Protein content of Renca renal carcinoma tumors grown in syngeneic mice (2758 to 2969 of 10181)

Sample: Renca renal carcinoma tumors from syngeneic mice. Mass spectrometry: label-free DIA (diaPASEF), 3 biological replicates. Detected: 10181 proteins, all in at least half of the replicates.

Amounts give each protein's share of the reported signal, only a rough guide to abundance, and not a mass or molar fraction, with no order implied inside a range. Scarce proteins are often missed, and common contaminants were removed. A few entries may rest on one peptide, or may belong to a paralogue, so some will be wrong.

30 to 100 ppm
symbol	accession	name
Abcd3	P55096	ATP-binding cassette sub-family D member 3
Abraxas2	Q3TCJ1	BRISC complex subunit Abraxas 2
Acp2	P24638	Lysosomal acid phosphatase
Acss2	Q9QXG4	Acetyl-coenzyme A synthetase, cytoplasmic
Actg2	P63268	Actin, gamma-enteric smooth muscle
Adh1	P00329	Alcohol dehydrogenase 1
Adi1	Q99JT9	Acireductone dioxygenase
Afdn	Q9QZQ1	Afadin
Akr1e2	Q9DCT1	1,5-anhydro-D-fructose reductase
Aldh1b1	Q9CZS1	Aldehyde dehydrogenase X, mitochondrial
Alg2	Q9DBE8	Alpha-1,3/1,6-mannosyltransferase ALG2
Apobec3	Q99J72	DNA dC->dU-editing enzyme APOBEC-3
Appl2	Q8K3G9	DCC-interacting protein 13-beta
Aqp9	Q9JJJ3	Aquaporin-9
Arhgap45	Q3TBD2	Rho GTPase-activating protein 45
Arhgef7	Q9ES28	Rho guanine nucleotide exchange factor 7
Aspn	Q99MQ4	Asporin
Atp11a	P98197	Phospholipid-transporting ATPase IH
Atp6ap1	Q9R1Q9	V-type proton ATPase subunit S1
Atp9b	P98195	Probable phospholipid-transporting ATPase IIB
B4galnt1	Q09200	Beta-1,4 N-acetylgalactosaminyltransferase 1
Chid1	Q922Q9	Chitinase domain-containing protein 1
Clcc1	Q99LI2	Chloride channel CLIC-like protein 1
Clpb	Q60649	Mitochondrial disaggregase
Col4a2	P08122	Collagen alpha-2(IV) chain
Commd4	Q9CQ02	COMM domain-containing protein 4
Commd7	Q8BG94	COMM domain-containing protein 7
Cpsf7	Q8BTV2	Cleavage and polyadenylation specificity factor subunit 7
Crebbp	P45481	Histone lysine acetyltransferase CREBBP
Csnk1a1	Q8BK63	Casein kinase I isoform alpha
Csnk1d	Q9DC28	Casein kinase I isoform delta
Cst3	P21460	Cystatin-C
Ctcf	Q61164	Transcriptional repressor CTCF
Dcn	P28654	Decorin
Dctn4	Q8CBY8	Dynactin subunit 4
Dcun1d1	Q9QZ73	DCN1-like protein 1
Dcun1d4	Q8CCA0	DCN1-like protein 4
Ddx47	Q9CWX9	Probable ATP-dependent RNA helicase DDX47
Ddx50	Q99MJ9	ATP-dependent RNA helicase DDX50
Denr	Q9CQJ6	Density-regulated protein
Dglucy	Q8BH86	D-glutamate cyclase, mitochondrial
Dnajc19	Q9CQV7	Mitochondrial import inner membrane translocase subunit TIM14
Dnajc9	Q91WN1	DnaJ homolog subfamily C member 9
Dnase1l1	Q9D7J6	Deoxyribonuclease-1-like 1
Dock7	Q8R1A4	Dedicator of cytokinesis protein 7
Dpagt1	P42867	UDP-N-acetylglucosamine--dolichyl-phosphate N-acetylglucosaminephosphotransferase
Eif2ak4	Q9QZ05	eIF-2-alpha kinase GCN2
Eif4g3	Q80XI3	Eukaryotic translation initiation factor 4 gamma 3
Erbin	Q80TH2	Erbin
Exosc6	Q8BTW3	Exosome complex component MTR3
Exosc9	Q9JHI7	Exosome complex component RRP45
F2	P19221	Prothrombin
Fahd1	Q8R0F8	Oxaloacetate tautomerase FAHD1, mitochondrial
Fau	P62862	Ubiquitin-like FUBI-ribosomal protein eS30 fusion protein
Fbxo4	Q8CHQ0	F-box only protein 4
Fetub	Q9QXC1	Fetuin-B
Fkbp8	O35465	Peptidyl-prolyl cis-trans isomerase FKBP8
Fnbp1	Q80TY0	Formin-binding protein 1
Fnta	Q61239	Protein farnesyltransferase/geranylgeranyltransferase type-1 subunit alpha
Foxk1	P42128	Forkhead box protein K1
Gbp2	Q9Z0E6	Guanylate-binding protein 2
Gclc	P97494	Glutamate--cysteine ligase catalytic subunit
Gga1	Q8R0H9	ADP-ribosylation factor-binding protein GGA1
Golga2	Q921M4	Golgin subfamily A member 2
Gpc1	Q9QZF2	Glypican-1
Hacd2	Q9D3B1	Very-long-chain (3R)-3-hydroxyacyl-CoA dehydratase 2
Hebp1	Q9R257	Heme-binding protein 1
Hgh1	Q8C3I8	Protein HGH1 homolog
Hira	Q61666	Protein HIRA
Hsd11b1	P50172	11-beta-hydroxysteroid dehydrogenase 1
Ighg2b	P01867	Immunoglobulin heavy constant gamma 2B
Igsf8	Q8R366	Immunoglobulin superfamily member 8
Iigp1	Q9QZ85	Interferon-inducible GTPase 1
Ikbkb	O88351	Inhibitor of nuclear factor kappa-B kinase subunit beta
Ints11	Q9CWS4	Integrator complex subunit 11
Itgb3	O54890	Integrin beta-3
Itpr3	P70227	Inositol 1,4,5-trisphosphate-gated calcium channel ITPR3
Kif2a	P28740	Kinesin-like protein KIF2A
Lamb2	Q61292	Laminin subunit beta-2
Lemd2	Q6DVA0	LEM domain-containing protein 2
Lig1	P37913	DNA ligase 1
Lnpk	Q7TQ95	Endoplasmic reticulum junction formation protein lunapark
Lrrc57	Q9D1G5	Leucine-rich repeat-containing protein 57
Lyar	Q08288	Cell growth-regulating nucleolar protein
Man1a2	P39098	Mannosyl-oligosaccharide 1,2-alpha-mannosidase IB
Map1lc3b	Q9CQV6	Microtubule-associated protein 1 light chain 3 beta
Map2k2	Q63932	Dual specificity mitogen-activated protein kinase kinase 2
Map2k4	P47809	Dual specificity mitogen-activated protein kinase kinase 4
Mboat7	Q8CHK3	Membrane-bound acylglycerophosphatidylinositol O-acyltransferase MBOAT7
Mdp1	Q9D967	Magnesium-dependent phosphatase 1
Mfsd5	Q921Y4	Molybdate-anion transporter
Mgat1	P27808	Alpha-1,3-mannosyl-glycoprotein 2-beta-N-acetylglucosaminyltransferase
Micu1	Q8VCX5	Calcium uptake protein 1, mitochondrial
Mki67	E9PVX6	Proliferation marker protein Ki-67
Mrpl17	Q9D8P4	Large ribosomal subunit protein bL17m
Mrpl4	Q9DCU6	Large ribosomal subunit protein uL4m
Mrpl40	Q9Z2Q5	Large ribosomal subunit protein mL40
Mrpl45	Q9D0Q7	Large ribosomal subunit protein mL45
Mrps16	Q9CPX7	Small ribosomal subunit protein bS16m
Mrps24	Q9CQV5	Small ribosomal subunit protein uS3m
Msh2	P43247	DNA mismatch repair protein Msh2
Msr1	P30204	Macrophage scavenger receptor types I and II
Mtcl2	E1U8D0	Microtubule cross-linking factor 2
Mthfs	Q9D110	5-formyltetrahydrofolate cyclo-ligase
Mtnd5	P03921	NADH-ubiquinone oxidoreductase chain 5
Myo18a	Q9JMH9	Unconventional myosin-XVIIIa
Nars2	Q8BGV0	Asparaginyl-tRNA synthetase
Nat10	Q8K224	RNA cytidine acetyltransferase
Ncald	Q91X97	Neurocalcin-delta
Nelfb	Q8C4Y3	Negative elongation factor B
Nenf	Q9CQ45	Neudesin
Nfix	P70257	Nuclear factor 1 X-type
Nid2	O88322	Nidogen-2
Nmt2	O70311	Glycylpeptide N-tetradecanoyltransferase 2
Nod2	Q8K3Z0	Nucleotide-binding oligomerization domain-containing protein 2
Npl	Q9DCJ9	N-acetylneuraminate lyase
Nt5c3a	Q9D020	Cytosolic 5'-nucleotidase 3A
Nup133	Q8R0G9	Nuclear pore complex protein Nup133
Nup37	Q9CWU9	Nucleoporin Nup37
Nup62	Q63850	Nuclear pore glycoprotein p62
Osgep	Q8BWU5	tRNA N6-adenosine threonylcarbamoyltransferase
P03987	P03987	Ig gamma-3 chain C region
Parp4	E9PYK3	Protein mono-ADP-ribosyltransferase PARP4
Pcnx4	Q3UVY5	Pecanex-like protein 4
Pdk1	Q8BFP9	[Pyruvate dehydrogenase (acetyl-transferring)] kinase isozyme 1, mitochondrial
Pelp1	Q9DBD5	Proline-, glutamic acid- and leucine-rich protein 1
Pggt1b	Q8BUY9	Geranylgeranyl transferase type-1 subunit beta
Pi4k2a	Q2TBE6	Phosphatidylinositol 4-kinase type 2-alpha
Pik3r4	Q8VD65	Phosphoinositide 3-kinase regulatory subunit 4
Plbd1	Q8VCI0	Phospholipase B-like 1
Plcg1	Q62077	1-phosphatidylinositol 4,5-bisphosphate phosphodiesterase gamma-1
Pld3	O35405	5'-3' exonuclease PLD3
Plek	Q9JHK5	Pleckstrin
Plscr1	Q9JJ00	Phospholipid scramblase 1
Pml	Q60953	Protein PML
Pofut2	Q8VHI3	GDP-fucose protein O-fucosyltransferase 2
Pold1	P52431	DNA polymerase delta catalytic subunit
Polr1c	P52432	DNA-directed RNA polymerases I and III subunit RPAC1
Polr2c	P97760	DNA-directed RNA polymerase II subunit RPB3
Ppip5k2	Q6ZQB6	Inositol hexakisphosphate and diphosphoinositol-pentakisphosphate kinase 2
Ppp2r5e	Q61151	Serine/threonine-protein phosphatase 2A 56 kDa regulatory subunit epsilon isoform
Ppp3r1	Q63810	Calcineurin subunit B type 1
Ppp6c	Q9CQR6	Serine/threonine-protein phosphatase 6 catalytic subunit
Prkab1	Q9R078	5'-AMP-activated protein kinase subunit beta-1
Prkca	P20444	Protein kinase C alpha type
Prune1	Q8BIW1	Exopolyphosphatase PRUNE1
Ptgr2	Q8VDQ1	Prostaglandin reductase 2
Ptprj	Q64455	Receptor-type tyrosine-protein phosphatase eta
Pum3	Q8BKS9	Pumilio homolog 3
Pyroxd2	Q3U4I7	Pyridine nucleotide-disulfide oxidoreductase domain-containing protein 2
Rad50	P70388	DNA repair protein RAD50
Rars2	Q3U186	Probable arginine--tRNA ligase, mitochondrial
Rhbdd1	Q8BHC7	Rhomboid-related protein 4
Ripk1	Q60855	Receptor-interacting serine/threonine-protein kinase 1
Rnf114	Q9ET26	E3 ubiquitin-protein ligase RNF114
Rnf126	Q91YL2	E3 ubiquitin-protein ligase RNF126
Rnmt	Q9D0L8	mRNA cap guanine-N(7) methyltransferase
Rpa2	Q62193	Replication protein A 32 kDa subunit
Rraga	Q80X95	Ras-related GTP-binding protein A
Rragc	Q99K70	Ras-related GTP-binding protein C
RtcA	Q9D7H3	RNA 3'-terminal phosphate cyclase
Rufy1	Q8BIJ7	RUN and FYVE domain-containing protein 1
S100a11	P50543	Protein S100-A11
Sart1	Q9Z315	U4/U6.U5 tri-snRNP-associated protein 1
Sco2	Q8VCL2	Protein SCO2 homolog, mitochondrial
Sdf2	Q9DCT5	Stromal cell-derived factor 2
Sdr39u1	Q5M8N4	Epimerase family protein SDR39U1
Serinc3	Q9QZI9	Serine incorporator 3
Setd3	Q91WC0	Actin-histidine N-methyltransferase
Slc12a4	Q9JIS8	Solute carrier family 12 member 4
Slc12a9	Q99MR3	Solute carrier family 12 member 9
Slc23a2	Q9EPR4	Solute carrier family 23 member 2
Snw1	Q9CSN1	SNW domain-containing protein 1
Snx17	Q8BVL3	Sorting nexin-17
Spats2	Q8K1N4	Spermatogenesis-associated serine-rich protein 2
Sphk1	Q8CI15	Sphingosine kinase 1
Ssu72	Q9CY97	RNA polymerase II subunit A C-terminal domain phosphatase SSU72
Stam	P70297	Signal transducing adapter molecule 1
Strn3	Q9ERG2	Striatin-3
Supt6h	Q62383	Transcription elongation factor SPT6
Tbl1x	Q9QXE7	F-box-like/WD repeat-containing protein TBL1X
Tbl3	Q8C4J7	Transducin beta-like protein 3
Thumpd3	P97770	tRNA (guanine(6)-N(2))-methyltransferase THUMP3
Timm29	Q8BGX2	Mitochondrial import inner membrane translocase subunit Tim29
Tkfc	Q8VC30	Triokinase/FMN cyclase
Tmem161a	Q8VCA6	Transmembrane protein 161A
Tmem63a	Q91YT8	Mechanosensitive cation channel TMEM63A
Tmsb10	Q6ZWY8	Thymosin beta-10
Tor1aip2	Q8BYU6	Torsin-1A-interacting protein 2
Tor1b	Q9ER41	Torsin-1B
Trabd	Q99JY4	TraB domain-containing protein
Trim47	Q8C0E3	E3 ubiquitin-protein ligase TRIM47
Trip12	G5E870	E3 ubiquitin-protein ligase TRIP12
Tsg101	Q61187	Tumor susceptibility gene 101 protein
Tuba8	Q9JJZ2	Tubulin alpha-8 chain
Tusc3	Q8BTV1	Dolichyl-diphosphooligosaccharide--protein glycosyltransferase subunit TUSC3
Txndc9	Q9CQ79	Thioredoxin domain-containing protein 9
Ubap2l	Q80X50	Ubiquitin-associated protein 2-like
Ube4b	Q9ES00	Ubiquitin conjugation factor E4 B
Uprt	B1AVZ0	Uracil phosphoribosyltransferase homolog
Urod	P70697	Uroporphyrinogen decarboxylase
Vkorc1l1	Q6TEK5	Vitamin K epoxide reductase complex subunit 1-like protein 1
Vps26c	O35075	Vacuolar protein sorting-associated protein 26C
Vps39	Q8R5L3	Vam6/Vps39-like protein
Vps45	P97390	Vacuolar protein sorting-associated protein 45
Vps51	Q3UVL4	Vacuolar protein sorting-associated protein 51 homolog
Wdr70	Q3TWF6	WD repeat-containing protein 70
Wdr77	Q99J09	Methylosome protein WDR77
Wipi2	Q80W47	WD repeat domain phosphoinositide-interacting protein 2
Wls	Q6DID7	Protein wntless homolog
Xpot	Q9CRT8	Exportin-T
Zbtb8os	Q505B7	Protein archease